# Bos taurus GPRIN1 G protein regulated inducer of neurite outgrowth 1 [F1N748]

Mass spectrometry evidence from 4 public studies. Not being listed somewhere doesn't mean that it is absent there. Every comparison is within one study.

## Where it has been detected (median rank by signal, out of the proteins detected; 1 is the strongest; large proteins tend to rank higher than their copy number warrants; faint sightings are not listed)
• arcuate nucleus  rank 440 of 4300 (1 study)
• cerebral cortex  rank 850 of 1200 (1 study)
• anterior pituitary  rank 1600 of 3800 (1 study)

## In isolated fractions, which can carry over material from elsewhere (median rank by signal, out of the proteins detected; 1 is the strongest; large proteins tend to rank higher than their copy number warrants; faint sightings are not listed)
• rod outer segments, membranes  rank 530 of 2900 (1 study)